CE 22:3

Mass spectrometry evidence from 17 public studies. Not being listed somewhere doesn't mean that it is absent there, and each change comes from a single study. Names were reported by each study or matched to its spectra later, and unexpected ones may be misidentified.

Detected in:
- liver (Mus musculus) — 5 studies
- 17CM98 cells (Canis lupus familiaris) — 1 study
- Abram cells (Canis lupus familiaris) — 1 study
- C2 cells (Canis lupus familiaris) — 1 study
- CML6M cells (Canis lupus familiaris) — 1 study
- CMT12 cells (Canis lupus familiaris) — 1 study
- CMT27 cells (Canis lupus familiaris) — 1 study
- CTAC cells (Canis lupus familiaris) — 1 study
- D17 cells (Canis lupus familiaris) — 1 study
- Den-HSA cells (Canis lupus familiaris) — 1 study
- HMPOS cells (Canis lupus familiaris) — 1 study
- Nike cells (Canis lupus familiaris) — 1 study
- OSA8 cells (Canis lupus familiaris) — 1 study
- SB cells (Canis lupus familiaris) — 1 study
- Tyler1 cells (Canis lupus familiaris) — 1 study
- Yamane cells (Canis lupus familiaris) — 1 study
- BE(2) cells (Homo sapiens) — 1 study
- CHLA-122 cells (Homo sapiens) — 1 study
- CHLA-15 cells (Homo sapiens) — 1 study
- HEK293T cells (Homo sapiens) — 1 study
- A375 cells (Homo sapiens) — 1 study
- MIA PaCa-2 cells (Homo sapiens) — 1 study
- Hep3B cells (Homo sapiens) — 1 study
- adrenal gland (Mus musculus) — 1 study
- testis (Mus musculus) — 1 study
- cecum (Mus musculus) — 1 study
- cecum (Mus musculus with Bacteroides thetaiotaomicron) — 1 study
- liver tumor (Mus musculus) — 1 study
- mPDAC1 cells (Mus musculus) — 1 study
- pancreatic cancer cells (Mus musculus) — 1 study
- feces (Mus musculus) — 1 study

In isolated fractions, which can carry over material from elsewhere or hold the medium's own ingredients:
- SH-SY5Y cells, endolysosomes (Homo sapiens) — 1 study

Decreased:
- KrasG12D; Trp53-null mouse pancreatic ductal adenocarcinoma cells (mPDAC1) cultured in RPMI-1640 | lipid-depleted vs lipid-replete serum, in RPMI | 30x (n=3)
- KrasG12D; Trp53-null mouse pancreatic ductal adenocarcinoma cells (mPDAC1) cultured in TIFM | lipid-depleted vs lipid-replete serum, in TIFM | 2.1x (n=3)
- differentiated human subcutaneous adipocytes from cultured primary preadipocytes | GNB1 siRNA knockdown vs negative control siRNA | 1.8x (n=3)